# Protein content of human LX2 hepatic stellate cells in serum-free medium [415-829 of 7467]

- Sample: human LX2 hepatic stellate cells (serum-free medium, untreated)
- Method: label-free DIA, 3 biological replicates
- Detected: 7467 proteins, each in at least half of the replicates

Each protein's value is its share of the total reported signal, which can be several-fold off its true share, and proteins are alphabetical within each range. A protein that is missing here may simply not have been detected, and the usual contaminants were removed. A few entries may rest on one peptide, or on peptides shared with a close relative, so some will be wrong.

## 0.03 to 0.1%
- Acetyl-CoA acetyltransferase, cytosolic (ACAT2) [Q9BWD1]
- Acyl-coenzyme A thioesterase 9, mitochondrial (ACOT9) [Q9Y305]
- Alpha-centractin (ACTR1A) [P61163]
- Actin-related protein 3 (ACTR3) [P61158]
- Annexin A11 (ANXA11) [P50995]
- Acylamino-acid-releasing enzyme (APEH) [P13798]
- ADP-ribosylation factor-like protein 8B (ARL8B) [Q9NVJ2]
- Actin-related protein 2/3 complex subunit 1B (ARPC1B) [O15143]
- Bifunctional purine biosynthesis protein ATIC (ATIC) [P31939]
- Sodium/potassium-transporting ATPase subunit beta-1 (ATP1B1) [P05026]
- ATP synthase F(0) complex subunit g, mitochondrial (ATP5MG) [O75964]
- ATP synthase peripheral stalk subunit d, mitochondrial (ATP5PD) [O75947]
- Branched-chain-amino-acid aminotransferase, mitochondrial (BCAT2) [O15382]
- Cullin-associated NEDD8-dissociated protein 1 (CAND1) [Q86VP6]
- F-actin-capping protein subunit alpha-1 (CAPZA1) [P52907]
- Calcium-regulated heat-stable protein 1 (CARHSP1) [Q9Y2V2]
- Caveolae-associated protein 2 (CAVIN2) [O95810]
- CD44 antigen (CD44) [P16070]
- Cyclin-dependent kinase 2 (CDK2) [P24941]
- CDGSH iron-sulfur domain-containing protein 3, mitochondrial (CISD3) [P0C7P0]
- Clathrin light chain A (CLTA) [P09496]
- Coatomer subunit beta (COPB1) [P53618]
- Coatomer subunit beta' (COPB2) [P35606]
- Quinone oxidoreductase (CRYZ) [Q08257]
- Exportin-2 (CSE1L) [P55060]
- Casein kinase II subunit beta (CSNK2B) [P67870]
- Catenin delta-1 (CTNND1) [O60716]
- Drebrin (DBN1) [Q16643]
- ATP-dependent RNA helicase DDX1 (DDX1) [Q92499]
- Probable ATP-dependent RNA helicase DDX5 (DDX5) [P17844]
- Protein diaphanous homolog 1 (DIAPH1) [O60610]
- Dihydrolipoyl dehydrogenase, mitochondrial (DLD) [P09622]
- Eukaryotic translation initiation factor 2 subunit 1 (EIF2S1) [P05198]
- Eukaryotic translation initiation factor 3 subunit E (EIF3E) [P60228]
- Eukaryotic translation initiation factor 3 subunit H (EIF3H) [O15372]
- Eukaryotic initiation factor 4A-III (EIF4A3) [P38919]
- Eukaryotic translation initiation factor 4B (EIF4B) [P23588]
- Protein enabled homolog (ENAH) [Q8N8S7]
- Bifunctional glutamate/proline--tRNA ligase (EPRS1) [P07814]
- Electron transfer flavoprotein subunit beta (ETFB) [P38117]
- Four and a half LIM domains protein 1 (FHL1) [Q13642]
- Mitochondrial fission 1 protein (FIS1) [Q9Y3D6]
- Peptidyl-prolyl cis-trans isomerase FKBP3 (FKBP3) [Q00688]
- Peptidyl-prolyl cis-trans isomerase FKBP4 (FKBP4) [Q02790]
- Lysosomal acid glucosylceramidase (GBA1) [P04062]
- Rab GDP dissociation inhibitor beta (GDI2) [P50395]
- Elongation factor G, mitochondrial (GFM1) [Q96RP9]
- Glyoxalase domain-containing protein 4 (GLOD4) [Q9HC38]
- Glutamate dehydrogenase 1, mitochondrial (GLUD1) [P00367]
- Guanine nucleotide-binding protein subunit alpha-11 (GNA11) [P29992]
- Guanine nucleotide-binding protein G(s) subunit alpha isoforms short (GNAS) [P63092]
- Guanine nucleotide-binding protein G(I)/G(S)/G(T) subunit beta-2 (GNB2) [P62879]
- Golgin subfamily A member 4 (GOLGA4) [Q13439]
- Histone H1.2 (H1-2) [P16403]
- Histidine--tRNA ligase, cytoplasmic (HARS1) [P12081]
- Host cell factor 1 (HCFC1) [P51610]
- Non-histone chromosomal protein HMG-17 (HMGN2) [P05204]
- 3-hydroxyacyl-CoA dehydrogenase type-2 (HSD17B10) [Q99714]
- Heat shock protein 105 kDa (HSPH1) [Q92598]
- Isocitrate dehydrogenase [NADP] cytoplasmic (IDH1) [O75874]
- Isocitrate dehydrogenase [NAD] subunit alpha, mitochondrial (IDH3A) [P50213]
- Interleukin enhancer-binding factor 3 (ILF3) [Q12906]
- Inosine-5'-monophosphate dehydrogenase 2 (IMPDH2) [P12268]
- Cytosol aminopeptidase (LAP3) [P28838]
- Lipoma-preferred partner (LPP) [Q93052]
- S-adenosylmethionine synthase isoform type-2 (MAT2A) [P31153]
- Membrane-bound acylglycerophosphatidylinositol O-acyltransferase MBOAT7 (MBOAT7) [Q96N66]
- DNA replication licensing factor MCM2 (MCM2) [P49736]
- DNA replication licensing factor MCM3 (MCM3) [P25205]
- Mitochondrial carrier homolog 1 (MTCH1) [Q9NZJ7]
- Nicotinamide phosphoribosyltransferase (NAMPT) [P43490]
- Non-POU domain-containing octamer-binding protein (NONO) [Q15233]
- Puromycin-sensitive aminopeptidase (NPEPPS) [P55786]
- Vesicle-fusing ATPase (NSF) [P46459]
- NSFL1 cofactor p47 (NSFL1C) [Q9UNZ2]
- Nucleobindin-1 (NUCB1) [Q02818]
- 2-oxoglutarate dehydrogenase complex component E1 (OGDH) [Q02218]
- Obg-like ATPase 1 (OLA1) [Q9NTK5]
- Prolyl 4-hydroxylase subunit alpha-2 (P4HA2) [O15460]
- Serine/threonine-protein kinase PAK 2 (PAK2) [Q13177]
- Programmed cell death 6-interacting protein (PDCD6IP) [Q8WUM4]
- 6-phosphogluconate dehydrogenase, decarboxylating (PGD) [P52209]
- Membrane-associated progesterone receptor component 1 (PGRMC1) [O00264]
- Peroxiredoxin-4 (PRDX4) [Q13162]
- Protein arginine N-methyltransferase 1 (PRMT1) [Q99873]
- Major prion protein (PRNP) [P04156]
- Proteasome subunit alpha type-1 (PSMA1) [P25786]
- Proteasome subunit alpha type-2 (PSMA2) [P25787]
- Proteasome subunit beta type-4 (PSMB4) [P28070]
- 26S proteasome regulatory subunit 7 (PSMC2) [P35998]
- 26S proteasome regulatory subunit 10B (PSMC6) [P62333]
- 26S proteasome non-ATPase regulatory subunit 3 (PSMD3) [O43242]
- 26S proteasome non-ATPase regulatory subunit 4 (PSMD4) [P55036]
- Proteasome inhibitor PI31 subunit (PSMF1) [Q92530]
- Glycogen phosphorylase, liver form (PYGL) [P06737]
- Glutamine--tRNA ligase (QARS1) [P47897]
- Ras-related C3 botulinum toxin substrate 2 (RAC2) [P15153]
- Ras-related protein Rap-1b (RAP1B) [P61224]
- Histone-binding protein RBBP4 (RBBP4) [Q09028]
- RNA-binding protein 14 (RBM14) [Q96PK6]
- ATP-dependent DNA helicase Q1 (RECQL) [P46063]
- Replication protein A 32 kDa subunit (RPA2) [P15927]
- Large ribosomal subunit protein eL20 (RPL18A) [Q02543]
- Large ribosomal subunit protein uL15 (RPL27A) [P46776]
- Large ribosomal subunit protein uL2 (RPL8) [P62917]
- Small ribosomal subunit protein uS5 (RPS2) [P15880]
- Small ribosomal subunit protein eS1 (RPS3A) [P61247]
- Ras suppressor protein 1 (RSU1) [Q15404]
- SAP domain-containing ribonucleoprotein (SARNP) [P82979]
- Protein transport protein Sec61 subunit alpha isoform 1 (SEC61A1) [P61619]
- Sideroflexin-1 (SFXN1) [Q9H9B4]
- Neutral amino acid transporter B(0) (SLC1A5) [Q15758]
- Mitochondrial adenyl nucleotide antiporter SLC25A24 (SLC25A24) [Q6NUK1]
- ADP/ATP translocase 3 (SLC25A6) [P12236]
- Spermine synthase (SMS) [P52788]
- Spectrin alpha chain, non-erythrocytic 1 (SPTAN1) [Q13813]
- Dolichyl-diphosphooligosaccharide--protein glycosyltransferase subunit STT3A (STT3A) [P46977]
- Protein SGT1 homolog (SUGT1) [Q9Y2Z0]
- Heterogeneous nuclear ribonucleoprotein Q (SYNCRIP) [O60506]
- TAR DNA-binding protein 43 (TARDBP) [Q13148]
- Tight junction protein 1 (TJP1) [Q07157]
- Transmembrane emp24 domain-containing protein 10 (TMED10) [P49755]
- Transmembrane emp24 domain-containing protein 2 (TMED2) [Q15363]
- Transportin-1 (TNPO1) [Q92973]
- Tropomyosin alpha-1 chain (TPM1) [P09493]
- UDP-glucose 6-dehydrogenase (UGDH) [O60701]
- UDP-glucose:glycoprotein glucosyltransferase 1 (UGGT1) [Q9NYU2]
- WD repeat and FYVE domain-containing protein 3 (WDFY3) [Q8IZQ1]
- Tyrosine--tRNA ligase, cytoplasmic (YARS1) [P54577]

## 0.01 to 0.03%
- Alanine--tRNA ligase, cytoplasmic (AARS1) [P49588]
- 3-ketoacyl-CoA thiolase, mitochondrial (ACAA2) [P42765]
- Aconitate hydratase, mitochondrial (ACO2) [Q99798]
- Fatty acid CoA ligase Acsl3 (ACSL3) [O95573]
- Long-chain-fatty-acid--CoA ligase 4 (ACSL4) [O60488]
- Mitochondrial inner membrane m-AAA protease component AFG3L2 (AFG3L2) [Q9Y4W6]
- Adenylate kinase isoenzyme 1 (AK1) [P00568]
- Annexin A7 (ANXA7) [P20073]
- AP-1 complex subunit beta-1 (AP1B1) [Q10567]
- DNA repair nuclease/redox regulator APEX1 (APEX1) [P27695]
- Coatomer subunit delta (ARCN1) [P48444]
- Rho GDP-dissociation inhibitor 2 (ARHGDIB) [P52566]
- Actin-related protein 2/3 complex subunit 1A (ARPC1A) [Q92747]
- Actin-related protein 2/3 complex subunit 2 (ARPC2) [O15144]
- Atlastin-3 (ATL3) [Q6DD88]
- Plasma membrane calcium-transporting ATPase 1 (ATP2B1) [P20020]
- ATP synthase F(1) complex subunit delta, mitochondrial (ATP5F1D) [P30049]
- V-type proton ATPase subunit G 1 (ATP6V1G1) [O75348]
- Ataxin-2-like protein (ATXN2L) [Q8WWM7]
- Beta-2-microglobulin (B2M) [P61769]
- Bcl2-associated agonist of cell death (BAD) [Q92934]
- Apoptosis regulator BAX (BAX) [Q07812]
- Biliverdin reductase A (BLVRA) [P53004]
- Flavin reductase (NADPH) (BLVRB) [P30043]
- Calmodulin-1 (CALM1) [P0DP23]
- Chromobox protein homolog 1 (CBX1) [P83916]
- T-complex protein 1 subunit epsilon (CCT5) [P48643]
- CD59 glycoprotein (CD59) [P13987]
- CDP-diacylglycerol--inositol 3-phosphatidyltransferase (CDIPT) [O14735]
- Charged multivesicular body protein 2b (CHMP2B) [Q9UQN3]
- CDGSH iron-sulfur domain-containing protein 1 (CISD1) [Q9NZ45]
- UMP-CMP kinase (CMPK1) [P30085]
- Cytosolic non-specific dipeptidase (CNDP2) [Q96KP4]
- 2',3'-cyclic-nucleotide 3'-phosphodiesterase (CNP) [P09543]
- Collagen alpha-1(I) chain (COL1A1) [P02452]
- Coatomer subunit gamma-1 (COPG1) [Q9Y678]
- COP9 signalosome complex subunit 4 (COPS4) [Q9BT78]
- Coatomer subunit zeta-1 (COPZ1) [P61923]
- Coronin-1C (CORO1C) [Q9ULV4]
- Cytochrome c oxidase subunit 4 isoform 1, mitochondrial (COX4I1) [P13073]
- Copine-1 (CPNE1) [Q99829]
- Cleavage and polyadenylation specificity factor subunit 6 (CPSF6) [Q16630]
- Cleavage and polyadenylation specificity factor subunit 7 (CPSF7) [Q8N684]
- Carnitine O-palmitoyltransferase 1, liver isoform (CPT1A) [P50416]
- Cysteine-rich protein 2 (CRIP2) [P52943]
- Cold shock domain-containing protein E1 (CSDE1) [O75534]
- Cystatin-C (CST3) [P01034]
- Cystatin-B (CSTB) [P04080]
- CTP synthase 1 (CTPS1) [P17812]
- Procathepsin L (CTSL) [P07711]
- Cullin-4B (CUL4B) [Q13620]
- Cytoplasmic FMR1-interacting protein 1 (CYFIP1) [Q7L576]
- CYFIP-related Rac1 interactor B (CYRIB) [Q9NUQ9]
- Dolichyl-diphosphooligosaccharide--protein glycosyltransferase subunit DAD1 (DAD1) [P61803]
- Aspartate--tRNA ligase, cytoplasmic (DARS1) [P14868]
- Drebrin-like protein (DBNL) [Q9UJU6]
- Dynactin subunit 3 (DCTN3) [O75935]
- 7-dehydrocholesterol reductase (DHCR7) [Q9UBM7]
- ATP-dependent RNA helicase DHX15 (DHX15) [O43143]
- Dihydrolipoyllysine-residue succinyltransferase component of 2-oxoglutarate dehydrogenase complex, mitochondrial (DLST) [P36957]
- DnaJ homolog subfamily B member 1 (DNAJB1) [P25685]
- Dynamin-2 (DNM2) [P50570]
- Aspartyl aminopeptidase (DNPEP) [Q9ULA0]
- Dipeptidyl peptidase 3 (DPP3) [Q9NY33]
- D-aminoacyl-tRNA deacylase 1 (DTD1) [Q8TEA8]
- Cytoplasmic dynein 1 intermediate chain 2 (DYNC1I2) [Q13409]
- Elongation factor 1-beta (EEF1B2) [P24534]
- EF-hand domain-containing protein D2 (EFHD2) [Q96C19]
- EH domain-containing protein 2 (EHD2) [Q9NZN4]
- Eukaryotic translation initiation factor 1A, X-chromosomal (EIF1AX) [P47813]
- Eukaryotic translation initiation factor 2 subunit 3 (EIF2S3) [P41091]
- Eukaryotic translation initiation factor 3 subunit C (EIF3C) [Q99613]
- Eukaryotic translation initiation factor 3 subunit I (EIF3I) [Q13347]
- Eukaryotic translation initiation factor 3 subunit K (EIF3K) [Q9UBQ5]
- ER membrane protein complex subunit 1 (EMC1) [Q8N766]
- Gamma-enolase (ENO2) [P09104]
- Endoplasmic reticulum-Golgi intermediate compartment protein 1 (ERGIC1) [Q969X5]
- ERO1-like protein alpha (ERO1A) [Q96HE7]
- S-formylglutathione hydrolase (ESD) [P10768]
- Extended synaptotagmin-2 (ESYT2) [A0FGR8]
- Persulfide dioxygenase ETHE1, mitochondrial (ETHE1) [O95571]
- RNA-binding protein EWS (EWSR1) [Q01844]
- Protein NOXP20 (FAM114A1) [Q8IWE2]
- Filamin-binding LIM protein 1 (FBLIM1) [Q8WUP2]
- Squalene synthase (FDFT1) [P37268]
- NADPH:adrenodoxin oxidoreductase, mitochondrial (FDXR) [P22570]
- Fumarate hydratase, mitochondrial (FH) [P07954]
- Flotillin-2 (FLOT2) [Q14254]
- Ras GTPase-activating protein-binding protein 1 (G3BP1) [Q13283]
- Polypeptide N-acetylgalactosaminyltransferase 2 (GALNT2) [Q10471]
- Glycine--tRNA ligase (GARS1) [P41250]
- Stalled ribosome sensor GCN1 (GCN1) [Q92616]
- GMP synthase [glutamine-hydrolyzing] (GMPS) [P49915]
- Guanine nucleotide-binding protein G(i) subunit alpha-2 (GNAI2) [P04899]
- Glucosamine-6-phosphate deaminase 1 (GNPDA1) [P46926]
- N-acetylglucosamine-6-sulfatase (GNS) [P15586]
- COP9 signalosome complex subunit 1 (GPS1) [Q13098]
- Growth factor receptor-bound protein 2 (GRB2) [P62993]
- G-rich sequence factor 1 (GRSF1) [Q12849]
- Histone H2B type 1-O (H2BC17) [P23527]
- Heme-binding protein 1 (HEBP1) [Q9NRV9]
- Beta-hexosaminidase subunit alpha (HEXA) [P06865]
- Beta-hexosaminidase subunit beta (HEXB) [P07686]
- Adenosine 5'-monophosphoramidase HINT1 (HINT1) [P49773]
- Hydroxymethylglutaryl-CoA synthase, cytoplasmic (HMGCS1) [Q01581]
- Heterogeneous nuclear ribonucleoprotein A3 (HNRNPA3) [P51991]
- Heterogeneous nuclear ribonucleoprotein F (HNRNPF) [P52597]
- Heterogeneous nuclear ribonucleoprotein R (HNRNPR) [O43390]
- Heterogeneous nuclear ribonucleoprotein U (HNRNPU) [Q00839]
- Heterogeneous nuclear ribonucleoprotein U-like protein 1 (HNRNPUL1) [Q9BUJ2]
- Heterochromatin protein 1-binding protein 3 (HP1BP3) [Q5SSJ5]
- Hypoxanthine-guanine phosphoribosyltransferase (HPRT1) [P00492]
- Peroxisomal multifunctional enzyme type 2 (HSD17B4) [P51659]
- E3 ubiquitin-protein ligase HUWE1 (HUWE1) [Q7Z6Z7]
- Insulin-like growth factor-binding protein 7 (IGFBP7) [Q16270]
- Scaffold protein ILK (ILK) [Q13418]
- Importin-5 (IPO5) [O00410]
- Integrin alpha-5 (ITGA5) [P08648]
- Alpha-ketoglutarate dehydrogenase component 4 (KGD4) [P82909]
- Kinesin light chain 2 (KLC2) [Q9H0B6]
- Histone-lysine N-methyltransferase 2B (KMT2B) [Q9UMN6]
- Importin subunit alpha-1 (KPNA2) [P52292]
- Glutathione S-transferase LANCL1 (LANCL1) [O43813]
- Mitochondrial proton/calcium exchanger protein (LETM1) [O95202]
- LIM domain and actin-binding protein 1 (LIMA1) [Q9UHB6]
- LIM and senescent cell antigen-like-containing domain protein 1 (LIMS1) [P48059]
- Vesicular integral-membrane protein VIP36 (LMAN2) [Q12907]
- Lamin-B1 (LMNB1) [P20700]
- Lamin-B2 (LMNB2) [Q03252]
- Leukotriene A-4 hydrolase (LTA4H) [P09960]
- Cation-dependent mannose-6-phosphate receptor (M6PR) [P20645]
- Mitotic spindle assembly checkpoint protein MAD2A (MAD2L1) [Q13257]
- Mitogen-activated protein kinase 3 (MAPK3) [P27361]
- MARCKS-related protein (MARCKSL1) [P49006]
- Methionine--tRNA ligase, cytoplasmic (MARS1) [P56192]
- Mitochondrial antiviral-signaling protein (MAVS) [Q7Z434]
- Muscleblind-like protein 1 (MBNL1) [Q9NR56]
- DNA replication licensing factor MCM4 (MCM4) [P33991]
- Glutathione S-transferase 3, mitochondrial (MGST3) [O14880]
- Matrix metalloproteinase-14 (MMP14) [P50281]
- MOB-like protein phocein (MOB4) [Q9Y3A3]
- Mannose-P-dolichol utilization defect 1 protein (MPDU1) [O75352]
- Large ribosomal subunit protein mL45 (MRPL45) [Q9BRJ2]
- DNA mismatch repair protein Msh6 (MSH6) [P52701]
- Metallothionein-2 (MT2A) [P02795]
- Major vault protein (MVP) [Q14764]
- Myosin light chain kinase, smooth muscle (MYLK) [Q15746]
- Unconventional myosin-Ib (MYO1B) [O43795]
- Myoferlin (MYOF) [Q9NZM1]
- N-alpha-acetyltransferase 15, NatA auxiliary subunit (NAA15) [Q9BXJ9]
- NEDD8-activating enzyme E1 regulatory subunit (NAE1) [Q13564]
- N-acetylneuraminate-9-phosphate synthase (NANS) [Q9NR45]
- Alpha-soluble NSF attachment protein (NAPA) [P54920]
- Asparagine--tRNA ligase, cytoplasmic (NARS1) [O43776]
- Nuclear autoantigenic sperm protein (NASP) [P49321]
- Condensin complex subunit 1 (NCAPD2) [Q15021]
- Neutral cholesterol ester hydrolase 1 (NCEH1) [Q6PIU2]
- BOS complex subunit NCLN (NCLN) [Q969V3]
- Ubiquitin-like protein NEDD8 (NEDD8) [Q15843]
- Na(+)/H(+) exchange regulatory cofactor NHE-RF1 (NHERF1) [O14745]
- NAD(P) transhydrogenase, mitochondrial (NNT) [Q13423]
- BOS complex subunit NOMO3 (NOMO3) [P69849]
- NPC intracellular cholesterol transporter 2 (NPC2) [P61916]
- Neuroplastin (NPTN) [Q9Y639]
- RNA cytosine C(5)-methyltransferase NSUN2 (NSUN2) [Q08J23]
- Cleavage and polyadenylation specificity factor subunit 5 (NUDT21) [O43809]
- Ornithine aminotransferase, mitochondrial (OAT) [P04181]
- Serine/threonine-protein kinase OSR1 (OXSR1) [O95747]
- Phosphofurin acidic cluster sorting protein 1 (PACS1) [Q6VY07]
- PALM2-AKAP2 fusion protein (PALM2AKAP2) [Q9Y2D5]
- PAN2-PAN3 deadenylation complex subunit PAN3 (PAN3) [Q58A45]
- PEST proteolytic signal-containing nuclear protein (PCNP) [Q8WW12]
- Prenylcysteine oxidase 1 (PCYOX1) [Q9UHG3]
- Pyruvate dehydrogenase E1 component subunit alpha, somatic form, mitochondrial (PDHA1) [P08559]
- PDZ and LIM domain protein 1 (PDLIM1) [O00151]
- Phosphoribosylformylglycinamidine synthase (PFAS) [O15067]
- Prefoldin subunit 2 (PFDN2) [Q9UHV9]
- Membrane-associated progesterone receptor component 2 (PGRMC2) [O15173]
- Plectin (PLEC) [Q15149]
- Procollagen-lysine,2-oxoglutarate 5-dioxygenase 2 (PLOD2) [O00469]
- Serine/threonine-protein phosphatase 2A 65 kDa regulatory subunit A alpha isoform (PPP2R1A) [P30153]
- Protein phosphatase 3 catalytic subunit alpha (PPP3CA) [Q08209]
- Serine/threonine-protein phosphatase 2B catalytic subunit beta isoform (PPP3CB) [P16298]
- cAMP-dependent protein kinase type II-alpha regulatory subunit (PRKAR2A) [P13861]
- Pre-mRNA-processing factor 19 (PRPF19) [Q9UMS4]
- Ribose-phosphate pyrophosphokinase 1 (PRPS1) [P60891]
- Proteasome subunit alpha type-3 (PSMA3) [P25788]
- Proteasome subunit beta type-2 (PSMB2) [P49721]
- 26S proteasome non-ATPase regulatory subunit 13 (PSMD13) [Q9UNM6]
- 26S proteasome non-ATPase regulatory subunit 2 (PSMD2) [Q13200]
- Polypyrimidine tract-binding protein 1 (PTBP1) [P26599]
- Prostaglandin E synthase 3 (PTGES3) [Q15185]
- Serine/threonine-protein phosphatase 2A activator (PTPA) [Q15257]
- Ras-related protein Rab-13 (RAB13) [P51153]
- Ras-related protein Rab-21 (RAB21) [Q9UL25]
- Ras-related protein Rab-5A (RAB5A) [P20339]
- Ran GTPase-activating protein 1 (RANGAP1) [P46060]
- Histone-binding protein RBBP7 (RBBP7) [Q16576]
- RNA-binding protein 12 (RBM12) [Q9NTZ6]
- Receptor expression-enhancing protein 5 (REEP5) [Q00765]
- Transcription factor p65 (RELA) [Q04206]
- Protein RER1 (RER1) [O15258]
- Oligoribonuclease, mitochondrial (REXO2) [Q9Y3B8]
- Rho-related GTP-binding protein RhoG (RHOG) [P84095]
- Ribonuclease inhibitor (RNH1) [P13489]
- Replication protein A 70 kDa DNA-binding subunit (RPA1) [P27694]
- Large ribosomal subunit protein uL5 (RPL11) [P62913]
- Large ribosomal subunit protein eL27 (RPL27) [P61353]
- Large ribosomal subunit protein uL3 (RPL3) [P39023]
- Large ribosomal subunit protein eL30 (RPL30) [P62888]
- Large ribosomal subunit protein eL36 (RPL36) [Q9Y3U8]
- Large ribosomal subunit protein uL4 (RPL4) [P36578]
- Large ribosomal subunit protein uL18 (RPL5) [P46777]
- Small ribosomal subunit protein eS10 (RPS10) [P46783]
- Small ribosomal subunit protein uS17 (RPS11) [P62280]
- Small ribosomal subunit protein eS17 (RPS17) [P08708]
- Small ribosomal subunit protein eS27 (RPS27) [P42677]
- Small ribosomal subunit protein eS4, X isoform (RPS4X) [P62701]
- Small ribosomal subunit protein eS6 (RPS6) [P62753]
- Small ribosomal subunit protein eS8 (RPS8) [P62241]
- RNA-splicing ligase RtcB homolog (RTCB) [Q9Y3I0]
- Deoxynucleoside triphosphate triphosphohydrolase SAMHD1 (SAMHD1) [Q9Y3Z3]
- Secretory carrier-associated membrane protein 4 (SCAMP4) [Q969E2]
- Secernin-1 (SCRN1) [Q12765]
- Protein SEC13 homolog (SEC13) [P55735]
- Protein transport protein Sec23A (SEC23A) [Q15436]
- Protein transport protein Sec31A (SEC31A) [O94979]
- Splicing factor 3B subunit 3 (SF3B3) [Q15393]
- Splicing factor 3B subunit 4 (SF3B4) [Q15427]
- Adapter SH3BGRL (SH3BGRL) [O75368]
- Monocarboxylate transporter 4 (SLC16A3) [O15427]
- Tricarboxylate transport protein, mitochondrial (SLC25A1) [P53007]
- Mitochondrial dicarboxylate carrier (SLC25A10) [Q9UBX3]
- Adenosine 3'-phospho 5'-phosphosulfate transporter 1 (SLC35B2) [Q8TB61]
- Structural maintenance of chromosomes protein 2 (SMC2) [O95347]
- Structural maintenance of chromosomes protein 4 (SMC4) [Q9NTJ3]
- U2 small nuclear ribonucleoprotein A' (SNRPA1) [P09661]
- Small nuclear ribonucleoprotein Sm D2 (SNRPD2) [P62316]
- Sorting nexin-5 (SNX5) [Q9Y5X3]
- Superoxide dismutase [Mn], mitochondrial (SOD2) [P04179]
- Sequestosome-1 (SQSTM1) [Q13501]
- Sorcin (SRI) [P30626]
- Signal recognition particle subunit SRP68 (SRP68) [Q9UHB9]
- Signal recognition particle subunit SRP72 (SRP72) [O76094]
- Lupus La protein (SSB) [P05455]
- Single-stranded DNA-binding protein, mitochondrial (SSBP1) [Q04837]
- Translocon-associated protein subunit delta (SSR4) [P51571]
- Stomatin (STOM) [P27105]
- Activated RNA polymerase II transcriptional coactivator p15 (SUB1) [P53999]
- Succinate--CoA ligase [GDP-forming] subunit beta, mitochondrial (SUCLG2) [Q96I99]
- Tapasin (TAPBP) [O15533]
- Tubulin-folding cofactor B (TBCB) [Q99426]
- Transcription elongation factor A protein 1 (TCEA1) [P23193]
- Transcription elongation factor A protein-like 3 (TCEAL3) [Q969E4]
- Very-long-chain enoyl-CoA reductase (TECR) [Q9NZ01]
- Mitochondrial import inner membrane translocase subunit TIM50 (TIMM50) [Q3ZCQ8]
- Thymidine kinase, cytosolic (TK1) [P04183]
- Transmembrane 9 superfamily member 3 (TM9SF3) [Q9HD45]
- Calcium load-activated calcium channel (TMCO1) [Q9UM00]
- Voltage-gated monoatomic cation channel TMEM109 (TMEM109) [Q9BVC6]
- Transmembrane protein 33 (TMEM33) [P57088]
- Tropomodulin-3 (TMOD3) [Q9NYL9]
- 182 kDa tankyrase-1-binding protein (TNKS1BP1) [Q9C0C2]
- TRIO and F-actin-binding protein (TRIOBP) [Q9H2D6]
- Telomerase RNA component interacting RNase (TRIR) [Q9BQ61]
- Tubulin beta-2A chain (TUBB2A) [Q13885]
- Tubulin beta 8B (TUBB8B) [A6NNZ2]
- Twinfilin-2 (TWF2) [Q6IBS0]
- Thioredoxin reductase 1, cytoplasmic (TXNRD1) [Q16881]
- UDP-N-acetylhexosamine pyrophosphorylase (UAP1) [Q16222]
- Ubiquitin-conjugating enzyme E2 K (UBE2K) [P61086]
- Ubiquilin-1 (UBQLN1) [Q9UMX0]
- Ubiquitin recognition factor in ER-associated degradation protein 1 (UFD1) [Q92890]
- UTP--glucose-1-phosphate uridylyltransferase (UGP2) [Q16851]
- Regulator of nonsense transcripts 1 (UPF1) [Q92900]
- Vesicle transport protein USE1 (USE1) [Q9NZ43]
- Ubiquitin carboxyl-terminal hydrolase 14 (USP14) [P54578]
- Ubiquitin carboxyl-terminal hydrolase 9X (USP9X) [Q93008]
- Vesicle-associated membrane protein 3 (VAMP3) [Q15836]
- Vasodilator-stimulated phosphoprotein (VASP) [P50552]
- Non-selective voltage-gated ion channel VDAC2 (VDAC2) [P45880]
- Vacuolar protein sorting-associated protein 35 (VPS35) [Q96QK1]
- Vacuolar protein sorting-associated protein VTA1 homolog (VTA1) [Q9NP79]
- WW domain-binding protein 2 (WBP2) [Q969T9]
- Methylosome protein WDR77 (WDR77) [Q9BQA1]
- Exportin-1 (XPO1) [O14980]